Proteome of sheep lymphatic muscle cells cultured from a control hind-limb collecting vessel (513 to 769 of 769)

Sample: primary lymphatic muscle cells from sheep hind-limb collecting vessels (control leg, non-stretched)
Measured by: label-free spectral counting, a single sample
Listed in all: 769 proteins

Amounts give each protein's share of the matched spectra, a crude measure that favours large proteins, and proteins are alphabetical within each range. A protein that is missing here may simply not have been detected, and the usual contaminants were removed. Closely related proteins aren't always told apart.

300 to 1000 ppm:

| Symbol | Protein name |
| --- | --- |
| BTF3 | Uncharacterized protein |
| CHD8 | Chromodomain-helicase-DNA-binding protein 8 |
| FUS | FUS RNA binding protein |
| HSD17B12 | Hydroxysteroid 17-beta dehydrogenase 12 |
| HTRA1 | HtrA serine peptidase 1 |
| JEQ12_000764 | Small ribosomal subunit protein uS17 |
| JEQ12_001099 | Apolipoprotein A-II |
| JEQ12_001330 | Large ribosomal subunit protein eL24 |
| JEQ12_003153 | Complement component 1 Q subcomponent-binding protein, mitochondrial |
| JEQ12_005526 | Nucleobindin-1 |
| JEQ12_007843 | Reticulocalbin-2 |
| JEQ12_009527 | Cytoplasmic dynein 1 intermediate chain 2 |
| JEQ12_010112 | Large ribosomal subunit protein uL5 |
| JEQ12_011147 | Heterogeneous nuclear ribonucleoprotein U-like protein 2 |
| JEQ12_011358 | 7-dehydrocholesterol reductase |
| JEQ12_012073 | L-type lectin-like domain-containing protein |
| JEQ12_012930 | ATP-dependent RNA helicase SUPV3L1, mitochondrial |
| JEQ12_014464 | Twinfilin-1 |
| JEQ12_014822 | Ras-related protein Rab-6A |
| JEQ12_016797 | Serine/threonine-protein phosphatase |
| JEQ12_016923 | Leucine--tRNA ligase, cytoplasmic |
| JEQ12_016996 | Large ribosomal subunit protein uL22 |
| JEQ12_018731 | Sorting nexin-3 |
| JEQ12_020330 | Coagulation factor IXa |
| LOC101106246 | Uncharacterized protein |
| LOC114110421 | Catenin alpha 1 |
| MIF | Macrophage migration inhibitory factor |
| RCN3 | Reticulocalbin 3 |
| RPS20 | Ribosomal protein S20 |
| SDHB | Succinate dehydrogenase complex iron sulfur subunit B |
| SEPTIN9 | Septin 9 |
| THY1 | Thy-1 cell surface antigen |
| UQCRC1 | Ubiquinol-cytochrome c reductase core protein 1 |
| ZYX | Zyxin |

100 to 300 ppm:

| Gene | Description |
| --- | --- |
| A0A836A0H1 | Rho GTPase-activating protein 1 |
| A0A836ABY1 | Aspartyl aminopeptidase |
| ABHD14B | Abhydrolase domain containing 14B |
| ACADVL | Acyl-CoA dehydrogenase very long chain |
| ADK | Adenosine kinase |
| AIMP2 | Aminoacyl tRNA synthetase complex interacting multifunctional protein 2 |
| ALDH18A1 | Aldehyde dehydrogenase 18 family member A1 |
| ALDH4A1 | Aldehyde dehydrogenase 4 family member A1 |
| ANP32B | Acidic leucine-rich nuclear phosphoprotein 32 family member B |
| APEX1 | Apurinic/apyrimidinic endodeoxyribonuclease 1 |
| APLP2 | Amyloid beta precursor like protein 2 |
| APOC3 | Apolipoprotein C3 |
| APRT | Adenine phosphoribosyltransferase |
| ARPC5 | Actin related protein 2/3 complex subunit 5 |
| ATP2A2 | ATPase sarcoplasmic/endoplasmic reticulum Ca2+ transporting 2 |
| ATP5F1C | ATP synthase F1 subunit gamma |
| ATP6V1H | ATPase H+ transporting V1 subunit H |
| BANF1 | Barrier to autointegration nuclear assembly factor 1 |
| BGN | Biglycan |
| CACYBP | Uncharacterized protein |
| CAMK2D | Calcium/calmodulin dependent protein kinase II delta |
| CBX3 | Uncharacterized protein |
| CD276 | CD276 molecule |
| COLGALT1 | Collagen beta(1-O)galactosyltransferase 1 |
| CPT2 | Carnitine palmitoyltransferase 2 |
| CRAT | Carnitine O-acetyltransferase |
| CRTAP | Cartilage associated protein |
| CTTN | Cortactin |
| CYCS | Cytochrome c |
| DARS1 | Aspartyl-tRNA synthetase 1 |
| DCLK1 | Doublecortin like kinase 1 |
| DDAH2 | DDAH family member 2, ADMA-independent |
| DIAPH2 | Diaphanous related formin 2 |
| DNM1L | Dynamin 1 like |
| EHD1 | EH domain containing 1 |
| EHD2 | EH domain containing 2 |
| EIF3A | Eukaryotic translation initiation factor 3 subunit A |
| EIF3C | Eukaryotic translation initiation factor 3 subunit C |
| EIF3F | Eukaryotic translation initiation factor 3 subunit F |
| EIF3L | Eukaryotic translation initiation factor 3 subunit L |
| EIF4H | Eukaryotic translation initiation factor 4H |
| F3 | Coagulation factor III, tissue factor |
| FERMT2 | FERM domain containing kindlin 2 |
| FKBP4 | FKBP prolyl isomerase 4 |
| FUBP1 | Uncharacterized protein |
| GALNT2 | Polypeptide N-acetylgalactosaminyltransferase 2 |
| GFPT1 | Glutamine--fructose-6-phosphate transaminase 1 |
| GNAS | Uncharacterized protein |
| GORASP2 | Golgi reassembly stacking protein 2 |
| GPX1 | Glutathione peroxidase 1 |
| GREM1 | Gremlin 1, DAN family BMP antagonist |
| HDGF | Heparin binding growth factor |
| HNRNPF | Uncharacterized protein |
| HSDL2 | Hydroxysteroid dehydrogenase like 2 |
| HYOU1 | Hypoxia up-regulated 1 |
| IDH3A | Isocitrate dehydrogenase (NAD(+)) 3 catalytic subunit alpha |
| ILF2 | Interleukin enhancer binding factor 2 |
| ILF3 | Interleukin enhancer binding factor 3 |
| IPO7 | Importin 7 |
| JEQ12_000040 | Glypican-1 |
| JEQ12_000460 | Quinone oxidoreductase |
| JEQ12_000672 | ATP synthase subunit b |
| JEQ12_000715 | Immunoglobulin superfamily member 3 |
| JEQ12_000786 | Histone H4 |
| JEQ12_001070 | Nicastrin |
| JEQ12_001241 | Amyloid-beta A4 protein |
| JEQ12_001763 | Cytosolic fatty-acid binding proteins domain-containing protein |
| JEQ12_001872 | Glutamine amidotransferase-like class 1 domain-containing protein 3A, mitochondrial |
| JEQ12_002471 | Ribose-phosphate pyrophosphokinase N-terminal domain-containing protein |
| JEQ12_002737 | Signal transducer and activator of transcription |
| JEQ12_002822 | 26S proteasome non-ATPase regulatory subunit 3 |
| JEQ12_002845 | Ribosomal protein L19 |
| JEQ12_003052 | RING-type domain-containing protein |
| JEQ12_003409 | Dynein light chain |
| JEQ12_003417 | Carboxypeptidase |
| JEQ12_003605 | Golgi resident protein GCP60 |
| JEQ12_003764 | Large ribosomal subunit protein eL22 |
| JEQ12_004140 | Cullin-2 |
| JEQ12_004208 | Kinesin-like protein |
| JEQ12_004323 | isopentenyl-diphosphate Delta-isomerase |
| JEQ12_004376 | Isocitrate dehydrogenase |
| JEQ12_004494 | peptidylprolyl isomerase |
| JEQ12_004598 | Copine-1 |
| JEQ12_004726 | Exportin-2 |
| JEQ12_004869 | Cytochrome c oxidase subunit 4 |
| JEQ12_004968 | Microtubule-associated protein RP/EB family member 1 |
| JEQ12_005127 | 26S proteasome non-ATPase regulatory subunit 7 |
| JEQ12_005384 | Persulfide dioxygenase ETHE1, mitochondrial |
| JEQ12_005468 | Amino acid transporter |
| JEQ12_005563 | type I protein arginine methyltransferase |
| JEQ12_005626 | Electron transfer flavoprotein subunit beta |
| JEQ12_005972 | Histone-lysine N-methyltransferase |
| JEQ12_006069 | Calponin-homology (CH) domain-containing protein |
| JEQ12_006161 | Caveolae-associated protein 3 |
| JEQ12_006322 | Rho-related GTP-binding protein RhoG |
| JEQ12_006651 | Catenin delta-1 |
| JEQ12_007243 | Uncharacterized protein |
| JEQ12_007373 | Malectin |
| JEQ12_007409 | Ribose-phosphate pyrophosphokinase 1 |
| JEQ12_007555 | E2 ubiquitin-conjugating enzyme |
| JEQ12_008669 | Doublecortin domain-containing protein 2C |
| JEQ12_008671 | Ras-related protein Rab-14 |
| JEQ12_009056 | Tropomyosin alpha-4 chain |
| JEQ12_009402 | UDP-glucose ceramide glucosyltransferase-like 1 |
| JEQ12_009443 | Integrin alpha-V |
| JEQ12_009580 | Integrin beta |
| JEQ12_009597 | Glycerol-3-phosphate dehydrogenase |
| JEQ12_009644 | UBX domain-containing protein 4 |
| JEQ12_009685 | small monomeric GTPase |
| JEQ12_009898 | long-chain-fatty-acid--CoA ligase |
| JEQ12_010036 | Syntaxin-12 |
| JEQ12_010524 | Ig-like domain-containing protein |
| JEQ12_011206 | Splicing factor 1 |
| JEQ12_011320 | NADH dehydrogenase [ubiquinone] flavoprotein 1, mitochondrial |
| JEQ12_011363 | Cysteine--tRNA ligase, cytoplasmic |
| JEQ12_011976 | NADH dehydrogenase [ubiquinone] flavoprotein 2, mitochondrial |
| JEQ12_012643 | Mitochondrial fission 1 protein |
| JEQ12_012920 | RRM domain-containing protein |
| JEQ12_013006 | 40S ribosomal protein S24 |
| JEQ12_013153 | ADP/ATP translocase |
| JEQ12_013237 | Erlin-2 |
| JEQ12_013280 | DNA polymerase |
| JEQ12_013716 | Trifunctional enzyme subunit beta, mitochondrial |
| JEQ12_013862 | S-adenosylmethionine synthase |
| JEQ12_013876 | MICOS complex subunit MIC60 |
| JEQ12_013972 | Eukaryotic peptide chain release factor subunit 1 |
| JEQ12_014035 | Serine/arginine-rich splicing factor 7 |
| JEQ12_014392 | LIM zinc-binding domain-containing protein |
| JEQ12_014610 | Extended synaptotagmin-1 |
| JEQ12_014611 | Proliferation-associated protein 2G4 |
| JEQ12_014927 | Heme-binding protein 1 |
| JEQ12_014971 | Pregnancy zone protein-like |
| JEQ12_015019 | procollagen-proline 3-dioxygenase |
| JEQ12_015461 | 26S proteasome regulatory subunit 7 |
| JEQ12_015488 | Dihydrolipoyl dehydrogenase |
| JEQ12_015644 | Biliverdin reductase A |
| JEQ12_015684 | Large ribosomal subunit protein uL14 |
| JEQ12_016047 | Coatomer subunit epsilon |
| JEQ12_016440 | Uncharacterized protein |
| JEQ12_016559 | Lamin-B1 |
| JEQ12_016918 | UBC core domain-containing protein |
| JEQ12_017118 | Leucyl-cystinyl aminopeptidase |
| JEQ12_017225 | Bifunctional 3'-phosphoadenosine 5'-phosphosulfate synthase 1 |
| JEQ12_017266 | Eukaryotic translation initiation factor 4E |
| JEQ12_018084 | Thrombospondin-1 |
| JEQ12_018398 | NADP-retinol dehydrogenase |
| JEQ12_018625 | Phosphoacetylglucosamine mutase |
| JEQ12_018748 | Prolyl endopeptidase |
| JEQ12_018928 | Protein-L-isoaspartate(D-aspartate) O-methyltransferase |
| JEQ12_018943 | Microtubule-associated proteins 1A/1B light chain 3B |
| JEQ12_019268 | DNA replication licensing factor MCM4 |
| JEQ12_019946 | 3-hydroxyacyl-CoA dehydrogenase type-2 |
| JEQ12_020253 | Sterol-4-alpha-carboxylate 3-dehydrogenase, decarboxylating |
| JEQ12_020430 | Xaa-Pro aminopeptidase 2 |
| LAMP1 | Lysosomal associated membrane protein 1 |
| LAPTM4A | Lysosomal protein transmembrane 4 alpha |
| LMAN2 | Lectin, mannose binding 2 |
| LOC101112330 | Uncharacterized protein |
| LOC101117269 | Uncharacterized protein |
| LOC105608393 | Uncharacterized protein |
| LONP1 | Lon peptidase 1, mitochondrial |
| LRRFIP1 | Uncharacterized protein |
| LTA4H | Leukotriene A4 hydrolase |
| LYPLA1 | Lysophospholipase 1 |
| MMP14 | Matrix metallopeptidase 14 |
| MTCH2 | Mitochondrial carrier 2 |
| MTHFD1L | Methylenetetrahydrofolate dehydrogenase (NADP+ dependent) 1 like |
| NANS | N-acetylneuraminate synthase |
| NDUFS3 | NADH:ubiquinone oxidoreductase core subunit S3 |
| NIBAN2 | Niban apoptosis regulator 2 |
| NNT | NAD(P) transhydrogenase, mitochondrial |
| NPC1 | Uncharacterized protein |
| NQO2 | N-ribosyldihydronicotinamide:quinone dehydrogenase 2 |
| OGDH | Oxoglutarate dehydrogenase |
| PBXIP1 | PBX homeobox interacting protein 1 |
| PCBP2 | Poly(rC) binding protein 2 |
| PDCD6 | Programmed cell death 6 |
| PDIA5 | Protein disulfide isomerase family A member 5 |
| PEPD | Peptidase D |
| PGLS | 6-phosphogluconolactonase |
| PICALM | Phosphatidylinositol binding clathrin assembly protein |
| PITPNA | Phosphatidylinositol transfer protein alpha |
| PLOD1 | Procollagen-lysine,2-oxoglutarate 5-dioxygenase 1 |
| PRKAR1A | Protein kinase cAMP-dependent type I regulatory subunit alpha |
| PSMC1 | Proteasome 26S subunit, ATPase 1 |
| PSMC4 | Proteasome 26S subunit, ATPase 4 |
| PSMD4 | Proteasome 26S subunit ubiquitin receptor, non-ATPase 4 |
| PSME1 | Proteasome activator subunit 1 |
| PTGIS | Prostaglandin I2 synthase |
| PTTG1IP | Uncharacterized protein |
| PYCR1 | Pyrroline-5-carboxylate reductase 1 |
| RAB10 | RAB10, member RAS onco family |
| RAP1A | RAP1A, member of RAS onco family |
| RPL13 | Uncharacterized protein |
| RPL27A | Uncharacterized protein |
| RPS23 | Uncharacterized protein |
| RPS26 | Small ribosomal subunit protein eS26 |
| RPS27L | Uncharacterized protein |
| RTRAF | RNA transcription, translation and transport factor |
| S100A16 | S100 calcium binding protein A16 |
| SDC2 | Syndecan 2 |
| SDCBP | Syndecan binding protein |
| SEC24C | SEC24 homolog C, COPII coat complex component |
| SERPINB1 | Serpin family B member 1 |
| SET | Uncharacterized protein |
| SFPQ | Splicing factor proline and glutamine rich |
| SH3GL1 | SH3 domain containing GRB2 like 1, endophilin A2 |
| SPARC | Secreted protein acidic and cysteine rich |
| SRSF2 | Serine and arginine rich splicing factor 2 |
| SSR4 | Signal sequence receptor subunit 4 |
| STRAP | Serine/threonine kinase receptor associated protein |
| STX7 | Syntaxin 7 |
| SUCLG2 | Succinate-CoA ligase GDP-forming subunit beta |
| TBCB | Tubulin folding cofactor B |
| TBCD | Tubulin folding cofactor D |
| TGFBI | Transforming growth factor beta induced |
| TMEM43 | Transmembrane protein 43 |
| TNKS1BP1 | Tankyrase 1 binding protein 1 |
| TUBB3 | Tubulin beta 3 class III |
| USO1 | USO1 vesicle transport factor |
| VAPA | VAMP associated protein A |
| VPS29 | VPS29 retromer complex component |
| YARS1 | Tyrosyl-tRNA synthetase 1 |